Rattus norvegicus Sphkap – A-kinase anchor protein SPHKAP

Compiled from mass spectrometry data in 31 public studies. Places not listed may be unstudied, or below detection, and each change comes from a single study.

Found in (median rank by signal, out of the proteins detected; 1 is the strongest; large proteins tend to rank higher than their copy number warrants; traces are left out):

- neurointermediate lobe of pituitary: rank 180 of 7400 (2 studies, 150 to 200)
- urine: rank 120 of 1900 (1 study)
- INS-1 832/13 cells: rank 420 of 3200 (1 study)
- INS-1 cells: rank 660 of 5000 (1 study)
- INS-1E cells: rank 760 of 6300 (2 studies, 240 to 1300)
- frontal cortex: rank 1200 of 6700 (1 study)
- primitive heart tube: rank 1400 of 7100 (1 study)
- lateral septum: rank 1200 of 3800 (1 study)
- right ventricle: rank 1700 of 5300 (1 study)
- left atrium: rank 1900 of 5600 (1 study)
- left ventricle: rank 1900 of 5400 (1 study)
- right atrium: rank 1900 of 5700 (1 study)
- hippocampus: rank 2200 of 6800 (4 studies, 1800 to 4300)
- brain: rank 2200 of 6100 (2 studies, 1900 to 2500)
- heart ventricle: rank 1400 of 2100 (1 study)
- cardiomyocytes: rank 2200 of 4700 (2 studies, 2000 to 2400)
- heart: rank 2700 of 5500 (4 studies, 1700 to 3600)
- heart left ventricle: rank 2100 of 3300 (1 study)
- cerebellum molecular layer: rank 2600 of 5100 (1 study)
- medial amygdala: rank 2600 of 4500 (1 study)
- atrial cardiomyocytes: rank 2800 of 4400 (1 study)
- spinal cord: rank 3900 of 6600 (3 studies, 3100 to 4700)

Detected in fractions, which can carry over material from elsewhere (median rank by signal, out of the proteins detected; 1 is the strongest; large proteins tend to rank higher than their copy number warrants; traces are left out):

- INS-1E cells, membranes: rank 830 of 9300 (1 study)
- INS-1E cells, nucleus: rank 900 of 9300 (1 study)
- frontal cortex, synaptosomes: rank 970 of 6700 (1 study)
- INS-1E cells, cytoplasm: rank 1300 of 6800 (1 study)

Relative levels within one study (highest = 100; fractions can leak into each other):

- fractions of INS-1E cells: nucleus 100, membranes 69, cytoplasm 47, whole 42

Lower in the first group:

- Tbx18 transduction vs GFP transduction — neonatal rat ventricular myocytes in culture — 1.8x (n=5)

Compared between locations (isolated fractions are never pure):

- nucleus vs total lysate — Rattus norvegicus INS-1E cells — 2.2x higher (n=3)